2-oxoadipate dehydrogenase complex component E1 (Dhtkd1), Rattus norvegicus

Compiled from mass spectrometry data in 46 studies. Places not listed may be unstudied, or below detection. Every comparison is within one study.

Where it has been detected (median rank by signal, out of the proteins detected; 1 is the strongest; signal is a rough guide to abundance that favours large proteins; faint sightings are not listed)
* kidney tubules — rank 380 of 5900 (1 study)
* primary hepatocytes — rank 250 of 2200 (1 study)
* liver — rank 380 of 3000 (14 studies, middle half 230 to 600)
* glomerulus — rank 610 of 6200 (1 study)
* kidney — rank 570 of 4000 (6 studies, 490 to 700)
* neurointermediate lobe of pituitary — rank 1300 of 7400 (2 studies, 1100 to 1400)
* submandibular gland — rank 1200 of 4700 (1 study)
* Sertoli cells — rank 1500 of 4400 (1 study)
* cochlea — rank 1000 of 2000 (1 study)
* prostate — rank 1500 of 3900 (1 study)
* cerebellar white matter — rank 1700 of 4900 (1 study)
* brain — rank 2000 of 6100 (2 studies, 2000 to 2100)
* cerebellum molecular layer — rank 1900 of 5100 (1 study)
* hippocampus — rank 2400 of 6800 (4 studies, 1900 to 3400)
* nucleus accumbens — rank 2000 of 4600 (1 study)
* bone marrow mesenchymal stromal cells — rank 2600 of 7300 (1 study)
* testis — rank 1600 of 2900 (3 studies, 1500 to 2500)
* lateral septum — rank 2000 of 3800 (1 study)
* spermatocytes — rank 2200 of 4300 (1 study)
* trigeminal ganglion — rank 2300 of 4800 (1 study)
* lung — rank 3200 of 7600 (2 studies, 2800 to 3500)
* spermatids — rank 2400 of 4200 (1 study)
* spinal cord — rank 3000 of 6200 (3 studies, 2100 to 3100)
* medial prefrontal cortex — rank 2600 of 4500 (1 study)
* cortical neurons — rank 2800 of 4700 (1 study)
* heart — rank 3500 of 6700 (1 study)
* frontal cortex — rank 3400 of 5800 (2 studies, 3200 to 3500)
* cardiomyocytes — rank 3400 of 5500 (1 study)
* INS-1E cells — rank 4800 of 10000 (1 study)

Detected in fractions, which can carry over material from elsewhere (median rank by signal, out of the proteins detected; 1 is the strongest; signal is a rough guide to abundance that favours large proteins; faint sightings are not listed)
* juxtamedullary renal cortex, depleted of abundant proteins — rank 310 of 1500 (1 study)
* outer renal cortex, depleted of abundant proteins — rank 350 of 1500 (1 study)
* liver, microsomes — rank 710 of 5400 (1 study)

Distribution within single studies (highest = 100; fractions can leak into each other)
* liver 100, kidney 96, testis 11, brain 6, down to lung 4
* kidney 100, testis 13, lung 7
* fractions of INS-1E cells: membranes 100, whole 54, nucleus 38

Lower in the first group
* pregnancy (day 18 of gestation) vs non-pregnant [liver of adult female Wistar rats]: 2x (n=7)
* ZSF1 obese HFpEF vs WKY control [liver of rats]: 2x (n=5)
* Fbxw7 siRNA knockdown vs non-targeting control siRNA [rat primary oligodendrocyte precursor cells differentiated into oligodendrocytes in culture for 72 h after siRNA electroporation]: 1.3x (n=5)

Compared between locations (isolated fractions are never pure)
* brain vs liver [Rattus norvegicus]: 5.7x lower (n=3)
* membrane fraction vs total lysate [Rattus norvegicus INS-1E cells]: 1.6x higher (n=3)
* kidney vs lung [Rattus norvegicus]: 24x higher (n=8, technical repeats)
* tubules vs glomeruli, after ex vivo perifusion [Rattus norvegicus]: 2.2x higher (n=3)
* liver vs brain [Rattus norvegicus]: 16x higher (n=8, technical repeats)
* lung vs kidney [Rattus norvegicus]: 16x lower (n=4)
* testis vs liver, both fresh frozen [Rattus norvegicus]: 5.6x lower (n=4)
* testis vs kidney [Rattus norvegicus]: 7.7x lower (n=4)
* testis vs liver [Rattus norvegicus]: 4x lower (n=3)